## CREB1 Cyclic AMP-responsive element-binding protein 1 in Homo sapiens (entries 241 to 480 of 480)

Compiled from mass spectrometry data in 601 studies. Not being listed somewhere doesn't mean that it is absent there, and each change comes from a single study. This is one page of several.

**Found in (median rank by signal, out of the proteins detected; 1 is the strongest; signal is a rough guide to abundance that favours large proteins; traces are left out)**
- ABC-1 cells — #2300 of 3300 (1 study)
- NCI-H2030 cells — #3200 of 6500 (2 studies, 3000 to 3400)
- jejunal enteroids — #3300 of 6700 (1 study)
- A549-ACE2 cells (Homo sapiens with Severe acute respiratory syndrome coronavirus 2) — #3100 of 5700 (3 studies, 2700 to 3600)
- jejunal mucosa — #3200 of 6400 (1 study)
- WM239A cells — #3400 of 7200 (1 study)
- HUVEC — #3500 of 7500 (4 studies, 3200 to 4300)
- NCI-H1975 cells — #3600 of 7900 (1 study)
- HaCaT cells — #3400 of 7100 (4 studies, 2100 to 5400)
- Calu-3 cells — #3500 of 7400 (2 studies, 2700 to 4300)
- umbilical vein endothelial cells — #3100 of 5600 (2 studies, 2900 to 3200)
- iPSC-derived neurons — #3300 of 6600 (5 studies, 2200 to 3700)
- trophoblast stem cells — #2700 of 4400 (1 study)
- BT-20 cells — #3700 of 8100 (1 study)
- KM12 cells — #3400 of 6700 (1 study)
- PANC-1 cells — #3500 of 7200 (4 studies, 2400 to 4100)
- CD4+CCR6+ T cells — #2900 of 5000 (1 study)
- lentoid bodies — #3900 of 8700 (1 study)
- aortic endothelial cells — #3900 of 8600 (1 study)
- pericytes (Homo sapiens with Severe acute respiratory syndrome coronavirus 2) — #3400 of 6500 (1 study)
- hepatocytes — #3000 of 5200 (1 study)
- iPSC-derived microglia — #3400 of 6700 (2 studies, 2800 to 4000)
- craniopharyngioma — #2500 of 3600 (1 study)
- A549-ACE2 cells — #3200 of 5700 (3 studies, 2700 to 3300)
- monocyte-derived mature dendritic cells (Homo sapiens with Human alphaherpesvirus 1) — #2600 of 3900 (1 study)
- astrocytes — #3200 of 5600 (1 study)
- DU145 cells — #3300 of 6200 (2 studies, 3100 to 3500)
- jejunal enterocytes — #3300 of 6200 (1 study)
- pleura — #3200 of 5500 (1 study)
- SW620 cells — #3500 of 6800 (3 studies, 1000 to 3900)
- colon goblet cells — #3500 of 6800 (1 study)
- A375 cells — #3300 of 6000 (8 studies, middle half 3100 to 3600)
- brain endothelial cells — #3900 of 8500 (1 study)
- liver — #3200 of 5700 (6 studies, 2600 to 3900)
- pancreatic tumor — #3900 of 8200 (2 studies, 2600 to 5200)
- cardiac endothelial cells — #3900 of 8400 (1 study)
- BT-549 cells — #3700 of 7500 (1 study)
- MCF10A cells — #3700 of 7300 (4 studies, 2000 to 5000)
- kidney endothelial cells — #4000 of 8500 (1 study)
- HK-2 cells — #3000 of 4600 (2 studies, 2900 to 3000)
- OVSAHO cells — #3100 of 5000 (1 study)
- anterior lens capsule — #3200 of 5500 (1 study)
- skin fibroblasts — #3600 of 6700 (2 studies, 2100 to 5000)
- lung endothelial cells — #4100 of 8500 (1 study)
- Calu-3 cells (Homo sapiens with Severe acute respiratory syndrome coronavirus 2) — #3800 of 7500 (2 studies, 3000 to 4700)
- cardiac organoids — #3600 of 6600 (1 study)
- NIH:OVCAR-3 cells — #3100 of 4900 (1 study)
- BJ-5ta cells — #3600 of 6400 (1 study)
- MDA-MB-468 cells — #4600 of 11000 (1 study)
- MEG-01 cells — #3800 of 7300 (2 studies, 3400 to 4200)
- HFF-1 cells — #3800 of 7200 (2 studies, 3100 to 4400)
- HL-60 cells — #3300 of 5600 (2 studies, 2700 to 4000)
- esophagus — #3000 of 4600 (2 studies, 2100 to 4000)
- RCC4 cells — #3600 of 6300 (1 study)
- blastocyst — #3400 of 5800 (1 study)
- SK-MEL-2 cells — #4000 of 8000 (1 study)
- cancer cell lines — #3800 of 7300 (1 study)
- SK-N-BE(2) cells — #3600 of 6600 (2 studies, 2600 to 4700)
- MEL202 R625G-DEG cells — #4000 of 7900 (1 study)
- enteroids — #3600 of 6300 (1 study)
- induced neurons — #4000 of 7600 (3 studies, 2700 to 4500)
- acute myeloid leukemia cells — #3000 of 4300 (1 study)
- retinal pigment epithelium — #3800 of 7100 (1 study)
- 1BR3-hTERT cells — #3900 of 7400 (1 study)
- Caco-2 cells (Homo sapiens with Severe acute respiratory syndrome coronavirus 2) — #3600 of 6100 (2 studies, 2300 to 4800)
- fibroblasts (Homo sapiens with human cytomegalovirus) — #3700 of 6600 (1 study)
- pericytes (Homo sapiens with Human immunodeficiency virus 1 with Severe acute respiratory syndrome coronavirus 2) — #3700 of 6500 (1 study)
- A549-ACE2 cells (Homo sapiens with Severe acute respiratory syndrome-related coronavirus) — #3400 of 5700 (1 study)
- interventricular septum — #3400 of 5400 (1 study)
- breast — #3800 of 6600 (2 studies, 2900 to 4700)
- HFFF-TERT fibroblasts (Homo sapiens with Human betaherpesvirus 5) — #4200 of 7800 (1 study)
- liver endothelial cells — #4300 of 8400 (1 study)
- Huh7 cells (Homo sapiens with SARS coronavirus) — #3800 of 6500 (1 study)
- H4 cells — #3400 of 5100 (1 study)
- Flp-In 293 cells — #4200 of 7700 (1 study)
- A549 cells (Homo sapiens with Simian adenovirus Y25 with Severe acute respiratory syndrome coronavirus 2) — #3900 of 6400 (1 study)
- LM3 cells — #3500 of 5300 (1 study)
- renal proximal tubular epithelial cells (Homo sapiens with BK polyomavirus) — #3900 of 6400 (1 study)
- renal proximal tubular epithelial cells — #3900 of 6400 (1 study)
- NCI-H1568 cells — #4100 of 7200 (1 study)
- CaOV3 cells — #3500 of 5000 (1 study)
- cultured cancer cells — #4500 of 8300 (1 study)
- DKFZ-BT66 cells — #3700 of 5700 (1 study)
- HFF-1 cells (Homo sapiens with Human betaherpesvirus 5) — #3500 of 5100 (1 study)
- U1 cells (Homo sapiens with Human immunodeficiency virus 1) — #4000 of 6400 (1 study)
- LX-2 cells — #4300 of 7300 (2 studies, 4200 to 4300)
- OV81.2 cells — #4300 of 7200 (1 study)
- blood outgrowth endothelial cells — #4600 of 8300 (1 study)
- iPSC-derived cardiac cells — #4200 of 6800 (1 study)
- 2-cell embryo — #3900 of 6100 (1 study)
- A549 cells (Homo sapiens with Severe acute respiratory syndrome coronavirus 2) — #3900 of 6000 (2 studies, 2800 to 5000)
- K029A cells — #4100 of 6600 (1 study)
- OE33 cells — #3700 of 5500 (1 study)
- Panc 10.05 cells — #3700 of 5500 (1 study)
- foreskin fibroblasts — #4800 of 9000 (1 study)
- HaCaT cells (Homo sapiens with Human alphaherpesvirus 1) — #3900 of 5800 (1 study)
- mesenchymal stem cells — #4400 of 7500 (1 study)
- Hep3B2.1-7 cells — #4100 of 6600 (1 study)
- Caco-2 cells — #4100 of 6300 (2 studies, 3400 to 4700)
- KBM-7 cells — #4500 of 7500 (1 study)
- LS180 cells — #5500 of 11000 (1 study)
- fibroblasts (Homo sapiens with Human betaherpesvirus 5) — #4400 of 6900 (1 study)
- HPAC cells — #4100 of 6100 (1 study)
- iPSC-derived neuronal cells — #4600 of 7600 (1 study)
- SNU-423 cells — #4300 of 6600 (1 study)
- pancreatic neuroendocrine neoplasm — #4500 of 7000 (1 study)
- pericytes — #4400 of 6500 (1 study)
- OECM-1 cells — #4400 of 6700 (1 study)
- GP2d cells — #4500 of 6700 (1 study)
- SK-MEL-28 cells — #5700 of 11000 (1 study)
- A673 cells — #4400 of 6300 (1 study)
- gastric cancer cell lines — #4800 of 7500 (1 study)
- hippocampal graft (Homo sapiens with Mus musculus) — #4900 of 7600 (1 study)
- SNU-C5 cells — #5000 of 8000 (1 study)
- LM2 cells — #4700 of 7100 (1 study)
- liver sinusoidal endothelial cells — #4700 of 6800 (1 study)
- fibroblasts (Homo sapiens with Murine respirovirus) — #4800 of 7300 (1 study)
- SNU-C5 cells (Homo sapiens with Escherichia coli) — #5400 of 9100 (1 study)
- U-87 MG cells — #5300 of 7900 (2 studies, 4800 to 5800)
- iPSC-derived neural cells — #5500 of 8300 (1 study)
- trophectoderm-like cells — #5600 of 8600 (1 study)
- prefrontal cortex — #5700 of 8500 (1 study)
- embryoid bodies — #6100 of 9500 (1 study)
- lymphoma cell lines — #5900 of 9100 (1 study)
- D283 Med cells — #6300 of 9600 (1 study)

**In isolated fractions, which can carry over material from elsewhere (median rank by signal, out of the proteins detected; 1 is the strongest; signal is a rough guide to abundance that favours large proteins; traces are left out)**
- BEAS-2B cells, nucleus — #310 of 3600 (1 study)
- MDA-MB-231 cells, nucleus — #410 of 4600 (1 study)
- U2OS cells, chromatin — #800 of 4400 (2 studies, 720 to 890)
- glioblastoma cells, mitochondria-associated membranes — #1100 of 7500 (1 study)
- U2OS cells, nucleus — #920 of 3100 (1 study)
- BLaER1 cells, chromatin — #1300 of 4800 (1 study)
- HEK293F cells, nucleus — #1400 of 5100 (1 study)
- retina, RIPA buffer extract — #1300 of 4600 (1 study)

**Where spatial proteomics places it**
- nucleus — NCI-H1568 cells, NCI-H1975 cells, NCI-H2009 cells, NCI-H727 cells, HEK293 cells, SGBS preadipocytes, iNeurons
- nucleus, including speckles — HCC827 cells, MCF7 cells

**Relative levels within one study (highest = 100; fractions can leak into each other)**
- haematopoietic and lymphoid cancer cell lines 100, prostate cancer cell lines 65, autonomic ganglia cancer cell lines 63, upper aerodigestive tract cancer cell lines 62, down to thyroid cancer cells 21
- Kupffer cells 100, hepatic stellate cells 20, liver sinusoidal endothelial cells 19
- RPMI-7951 cells 100, SH-4 cells 65, A375 cells 54, SK-MEL-3 cells 54, down to G-361 cells 46
- stromal vascular fraction 100, white adipose tissue 48
- PH5CH hepatocytes 100, Hep3B cells 79, SNU-387 cells 73, HLE cells 61, down to PLC/PRF/5 cells 41
- SW1990 cells 100, MIA PaCa-2 cells 85, Panc 10.05 cells 54, PANC-1 cells 47, down to AsPC-1 cells 29
- PH5CH-LTm cells 100, PH5CM-LTb1 cells 84, PH5CH cells 55, Hep3B cells 44, down to PLC/PRF/5 cells 23
- fractions of neural stem cells: nucleus 100, whole 13, cytosol 5

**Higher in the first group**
- BRAF-inhibitor-resistant human A375R melanoma cells selected with PLX4032 vs human A375 melanoma cells; BRAF-inhibitor-resistant A375R vs parental A375, both DMSO-treated: 2x (n=4)
- human A549 cells; NS1 G184R vs NS1 G184 virus (dsRNA-binding mutant, F103/M106 background): 1.5x (n=6)
- human A673 Ewing sarcoma cells with doxycycline-inducible EWSR1-FLI1 shRNA; doxycycline-induced EWSR1-FLI1 knockdown vs untreated: 1.6x (n=3)
- primary human brain astrocytes cultured from healthy cortical tissue; SARS-CoV-2 infection vs mock: 1.5x (n=3)
- primary human brain astrocytes cultured from healthy cortical tissue; HIV-1 and SARS-CoV-2 co-infection vs mock: 1.7x (n=3)
- chromatin fraction of human BLaER1 cells; 24 h after induction vs uninduced, both DMSO vehicle: 1.7x (n=3)
- microdissected parenchymal regions of pancreas from pancreatic ductal adenocarcinoma patients; neoplastic parenchyma vs histologically healthy acinar parenchyma: 1.9x (n=9)
- laser-microdissected epithelial cells from human fallopian tube lesions and high-grade serous carcinoma; invasive carcinoma vs FOXJ1-negative epithelium: 1.5x (n=6)
- human Ff-I01 iPSCs differentiated into hepatocyte-like cells in 2D culture; day 7 of differentiation vs day 0 iPSCs: 1.4x (n=3)
- liver tissue from patients with hepatocellular carcinoma; hepatocellular carcinoma tumor vs adjacent non-tumor tissue: 1.8x (n=124)
- human MCF-7 breast cancer cells FACS-sorted from 3D spheroids; co-culture with neural progenitor cells vs spheroids alone: 1.3x (n=4)
- human POE Ewing sarcoma cells with doxycycline-inducible EWSR1-FLI1 shRNA; doxycycline-induced EWSR1-FLI1 knockdown vs untreated: 2x (n=3)
- human SKOV3-IP1 ovarian cancer cells; 500 nM decitabine vs untreated: 1.7x (n=3)
- formalin-fixed paraffin-embedded soft tissue sarcoma tumours from patients; synovial sarcoma vs undifferentiated pleomorphic sarcoma: 1.8x (n=8)

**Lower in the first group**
- human 22Rv1 prostate cancer cells vs human RWPE-1 benign prostate epithelial cells; 22Rv1 prostate cancer cells vs benign RWPE-1 cells, both in MEM: 1.6x (n=3)
- 10-week cortical organoids differentiated from human induced pluripotent stem cells vs human induced pluripotent stem cells (UCLiOO017-A-1 line); cortical organoids (BrainPhys medium) vs undifferentiated iPSCs: 3x (n=3)
- adipocytes differentiated in culture from stromal vascular fraction cells of human subcutaneous adipose tissue; rosiglitazone vs solvent control: 1.9x (n=7)
- esophageal biopsies from humans; Barrett's esophagus vs normal esophagus: 2.1x (n=5)
- human HEK293T cells; MG132 vs DMSO in cysteine-free medium: 1.8x (n=4)
- human Huh7 hepatoma cells; MERS-CoV infection (24 h) vs mock: 1.4x (n=3)
- human iPSC-derived cells carrying doxycycline-inducible NGN2, cultured feeder-free; day 7 of neuronal induction vs undifferentiated iPSCs: 2x (n=3)
- human iPSC-derived cells carrying doxycycline-inducible NGN2, cultured feeder-free; day 14 of neuronal induction vs undifferentiated iPSCs: 2.2x (n=3)
- decellularized extracellular matrix deposited by iPSC-derived cardiac fibroblasts; pro-fibrotic conditions (no bFGF, higher seeding density) vs control (bFGF): 6.8x (n=3)
- human Ff-I01 iPSCs differentiated into hepatocyte-like cells in 2D culture; day 21 of differentiation vs day 0 iPSCs: 1.8x (n=3)
- human K029A melanoma cells; chronic BRAF-inhibitor resistant vs parental, both DMSO-treated: 1.7x (n=3)
- lysosomes isolated by Lyso-IP from human K562 CRISPRi cells (total lysosomal extract); MYLIP knockdown vs non-targeting control: 1.6x (n=3)
- lysosomes isolated by Lyso-IP from human K562 CRISPRi cells (total lysosomal extract); ATP6V1E1 knockdown vs non-targeting control: 2.1x (n=3)
- human K562 chronic myeloid leukemia cells and their imatinib-resistant derivative ImR; imatinib-resistant ImR vs parental K562, both drug-free: 1.3x (n=4)
- human LNCaP prostate cancer cells vs human RWPE-1 benign prostate epithelial cells; LNCaP prostate cancer cells vs benign RWPE-1 cells, both in MEM: 1.6x (n=3)
- human MDA-MB-231 breast cancer cells; palbociclib (7 days) vs DMSO, in serum-containing medium: 1.3x (n=2)
- human MDA-MB-231 breast cancer cells; palbociclib (7 days) vs DMSO, serum-free medium for the last 24 h: 1.4x (n=3)
- Mel-167 circulating melanoma tumor cell line with doxycycline-inducible CTTN shRNA; doxycycline-induced CTTN knockdown vs uninduced: 1.7x (n=3)
- human PC3 prostate cancer cells vs human RWPE-1 benign prostate epithelial cells; PC3 prostate cancer cells vs benign RWPE-1 cells, both in MEM: 1.5x (n=3)
- human ReNcell neural stem cells differentiated into neurons; day 18 vs day 0 of neuronal induction, 2D culture: 1.8x (n=2)
- human ReNcell neural stem cells differentiated into neurons; day 18 vs day 0 of neuronal induction, 3D culture: 2x (n=2)
- human U937 promonocytic cells; DON vs untreated: 1.3x (n=3)
- human U937 promonocytic cells; DON plus prostratin vs untreated: 1.5x (n=3)
- human WI-38 fibroblast cells; aging vs control: 2.4x

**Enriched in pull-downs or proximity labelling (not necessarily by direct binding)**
- RNA pull-downs from nuclear extract of human cultured cells; modified AMANZI A RNA pull-down vs sense control RNA pull-down: quantified only in AMANZI A modified (n=3)
- RNA pull-downs from nuclear extract of human cultured cells; unmodified AMANZI A RNA pull-down vs sense control RNA pull-down: quantified only in AMANZI A unmodified (n=3)
- RNA pull-downs from nuclear extract of human cultured cells; AMANZI G RNA pull-down vs sense control RNA pull-down: quantified only in AMANZI G (n=3)
- nascent DNA iPOND pull-downs from human HCT116 cells; EdU-biotin nascent DNA pull-down vs no biotin-azide control: quantified only in untreated (n=3)
- GFP-Trap pull-downs from nuclear-enriched extracts of human HEK293 Flp-In T-REx cells; eGFP-FAN1 pull-down vs parental cells without GFP-FAN1: 3.8x (n=4)
- pull-downs with recombinant AMP-Rlig1 from lysates of human HEK293 Rlig1-knockout cells vs pull-downs with beads alone from lysates of human HEK293 Rlig1-knockout cells; AMP-Rlig1 pull-down vs bead control, unstressed cells: 8.5x (n=3)
- GlcNAz click-chemistry pull-downs from human HEK293T cells; GlcNAz labeling vs no GlcNAz: 7.8x (n=3)
- streptavidin pull-downs of biotinylated proteins from human HEK293T cells; N-terminal BirA-PAX3-FOXO1 proximity labelling vs BirA alone: quantified only in N-BirA PAX3-FOXO1 (n=4)
- streptavidin pull-downs of biotinylated proteins from human HEK293T cells; C-terminal BirA-PAX3-FOXO1 proximity labelling vs BirA alone: quantified only in C-BirA PAX3-FOXO1 (n=4)
- anti-Flag BAR pull-downs from human MCF7-Tet-Off cells with inducible ERα-Flag; ERα-Flag BAR without doxycycline vs with doxycycline (ERα-Flag silenced): 8x (n=3)
- streptavidin pull-downs of newly synthesized extracellular matrix proteins from human NCI-H358 lung carcinoma cell tumoroids; Ac4GalNAz-labelled pull-down vs vehicle (DMSO) pull-down: quantified only in tumoroid Ac4GalNAz (n=4)
- streptavidin pull-downs from human cells with doxycycline-induced NRAS Q61R expression after 14 days of senescence induction; 673A-MA probe pull-down vs DMSO no-probe control: quantified only in 673A-MA probe (n=4)
- nucleic acid affinity pull-downs from lysates of human THP-1 cells; double-stranded ISD vs single-stranded ISD DNA: 41x (n=3)
- streptavidin pull-downs of biotinylated proteins from human WM164 melanoma cells expressing TurboID; TurboID-MAFG proximity labeling vs TurboID-NLS control: 2.5x (n=3)

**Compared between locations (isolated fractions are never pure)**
- Homo sapiens A549 cells; late vs early endosomes, infected without amphotericin B: 1.6x higher (n=3)
- Homo sapiens; primary adipocytes vs stromal vascular fraction: 5x lower (n=7)
- Homo sapiens; blood outgrowth endothelial cells vs umbilical vein endothelial cells, both untreated: 1.9x lower (n=3)
- Homo sapiens CD4+ T cells; nucleus vs cytosol, resting cells: 6.8x higher (n=3)
- Homo sapiens; immortalized HCMEC/D3 cells vs primary HBMVEC: 1.6x higher (n=3)
- Homo sapiens HEK293F cells; nuclear fraction vs cytoplasmic fraction: 4x higher (n=4)
- Homo sapiens; HepG2 cells vs PH5CH hepatocytes: 1.6x lower (n=3)
- Homo sapiens; HLE cells vs PH5CH hepatocytes: 1.5x lower (n=3)
- Homo sapiens; hiPS cells vs HEK293 cells, both carrying inducible KRAB-dCas9: 2.8x lower (n=3)
- Homo sapiens iPSC-derived cortical neurons; neurites vs somata, wild-type ZNF804A: 2.9x lower (n=5)
- Homo sapiens; KURAMOCHI vs CAOV3 cells: 1.7x higher (n=6)
- sorted cells of the IDH1-mutant astrocytoma-derived line LGG275 after growth factor withdrawal; CD44-negative GLAST-negative oligodendrocyte-like cells vs CD44-positive GLAST-positive astrocyte-like cells: 2x higher (n=3)
- human neural stem cells; nucleus vs whole cell input: 7.2x higher (n=4)
- human neural stem cells; nucleus vs cytosol: 21x higher (n=4)
- Homo sapiens; hSYN1::dTomato+ neurons vs SOX2::EGFP+ progenitors at day 40: 1.8x lower (n=3)
- Homo sapiens; PC3 vs 22RV1 cells, both vehicle controls in full medium: 2.5x lower (n=2)
- Homo sapiens; SCC-25 cells vs HSC-6 cells: 1.7x lower (n=3)
- Homo sapiens; whole adipose tissue vs stromal vascular fraction: 1.9x lower (n=7)

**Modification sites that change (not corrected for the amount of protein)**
- S128 phosphorylation (P16220): human cardiac myocytes (HCM) in culture; 10% serum (10 min) vs untreated: 1.6x higher (n=4)
- S128 phosphorylation (P16220): human DLD-1 cells; 10% serum (10 min) vs untreated: 1.9x higher (n=4)
- S128 phosphorylation (P16220): human ML-1 cells; 10% serum (10 min) vs untreated: 3.3x higher (n=4)
- S128 phosphorylation (P16220): human PANC-1 pancreatic carcinoma cells; vvDD-IL2 vaccinia virus infection vs mock: 3x higher (n=4)
- S128 phosphorylation (P16220): human RPE-1 retinal pigment epithelial cells; DYRK1A(WT)-SFB overexpression vs parental: 1.3x lower (n=4)
- S128 phosphorylation (P16220): human RPE-1 retinal pigment epithelial cells; kinase-dead DYRK1A(K188R)-SFB vs wild-type DYRK1A-SFB overexpression: 1.3x higher (n=4)
- S128 phosphorylation (P16220): human skin-derived mast cells cultured from skin; SCF (8 min) vs untreated: 1.8x lower (n=3)
- S128 phosphorylation (P16220): human skin-derived mast cells cultured from skin; SCF (30 min) vs untreated: 2.3x lower (n=3)
- S128 phosphorylation (P16220): human skin-derived mast cells cultured from foreskin tissue; SCF (8 min) vs untreated: 1.8x lower (n=3)
- S128 phosphorylation (P16220): human skin-derived mast cells cultured from foreskin tissue; SCF (30 min) vs untreated: 2.3x lower (n=3)
- S128 phosphorylation (P16220): human pluripotent stem cells differentiating into cerebral organoids; 4 days vs 0 min of differentiation: 1.8x higher (n=4)
- S128 phosphorylation (P16220): human pluripotent stem cells differentiating into cerebral organoids; 8 days vs 0 min of differentiation: 1.7x higher (n=4)
- S129 phosphorylation (P16220): human retinal pigment epithelial cells; okadaic acid vs untreated: 1.6x higher (n=3)
- S129 phosphorylation (P16220): human RPE1 epithelial cells; DYRK1B-SFB overexpression (doxycycline, 36 h) vs DYRK1B control line: 1.5x higher (n=2)
- S142 phosphorylation (P16220): human skin-derived mast cells cultured from skin; SCF (30 min) vs untreated: quantified only in SCF 30 min (n=3)
- S142 phosphorylation (P16220): human skin-derived mast cells cultured from foreskin tissue; SCF (30 min) vs untreated: quantified only in SCF 30 min (n=3)
- S256 phosphorylation (P16220): human DLD-1 cells; 10% serum (10 min) vs untreated: 260x higher (n=4)
- S256 phosphorylation (P16220): human HepG2 cells; 10% serum (10 min) vs untreated: 160x lower (n=4)
- S256 phosphorylation (P16220): human pluripotent stem cells differentiating into cerebral organoids; 8 days vs 0 min of differentiation: 1.4x higher (n=4)
- S257 phosphorylation (P16220): human NCI-H358 lung cancer cells; MRTX1257 (24 h) vs DMSO: 1.5x higher (n=4)
- S257 phosphorylation (P16220): human RPE1 epithelial cells; DYRK1B-SFB overexpression (doxycycline, 36 h) vs DYRK1B control line: 1.5x higher (n=2)
- S326 phosphorylation (P16220): human NCI-H358 lung cancer cells; MRTX1257 (24 h) vs DMSO: 1.4x higher (n=4)
- S326 phosphorylation (P16220): human MIA PaCa-2 pancreatic cancer cells; MRTX1257 (24 h) vs DMSO: 1.3x higher (n=4)
- S326 phosphorylation (P16220): human OVCAR5 ovarian cancer cells; cisplatin for 24 h vs untreated, V5 control cells: quantified only in V5 untreated (n=4)
- S326 phosphorylation (P16220): human OVCAR5 ovarian cancer cells; cisplatin for 24 h vs untreated, V5-CT45 cells: quantified only in CT45 untreated (n=4)
- S326 phosphorylation (P16220): human PANC-1 pancreatic carcinoma cells; vvDD-IL2 vaccinia virus infection vs mock: 1.4x higher (n=4)
- T245 and/or S257 phosphorylation (P16220): differentiated human SGBS adipocytes at day 12; 2 µM rosiglitazone vs solvent control: 5.4x higher (n=4)